Title: Metabolites of Escherichia coli BL21 carrying an Akkermansia muciniphila gene cluster

Escherichia coli BL21 was transformed with the pCap05 vector carrying a biosynthetic gene cluster from the gut bacterium Akkermansia muciniphila, a common way to express a cluster in a tractable host and look for its products. Cultures grown with and without IPP were profiled by reversed-phase LC-MS/MS in positive ion mode. Compounds were named by matching fragment spectra to reference libraries, so the list covers only a small set of matched molecules.

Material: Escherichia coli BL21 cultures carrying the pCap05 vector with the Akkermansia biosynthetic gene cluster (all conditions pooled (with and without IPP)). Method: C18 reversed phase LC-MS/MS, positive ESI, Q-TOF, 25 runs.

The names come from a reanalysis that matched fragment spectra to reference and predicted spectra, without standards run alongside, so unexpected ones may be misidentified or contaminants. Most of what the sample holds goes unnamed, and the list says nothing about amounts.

- N6-Succinyladenosine	identified in 21 of 25 runs
- cyclo(Tyr-Pro)	identified in 20 of 25 runs
- 3'-Dephosphocoenzyme A	identified in 11 of 25 runs
- N1-Acetylspermidine	identified in 2 of 25 runs
- Phe-C10:0	identified in 2 of 25 runs

N6-succinyladenosine and 3'-dephosphocoenzyme A come from purine and coenzyme A synthesis, and N1-acetylspermidine is an acetylated polyamine that E. coli makes. Cyclo(Tyr-Pro) is a diketopiperazine that is common in bacterial cultures but can also form in peptide-rich media. The N-decanoyl phenylalanine match is a library assignment and should be treated as tentative.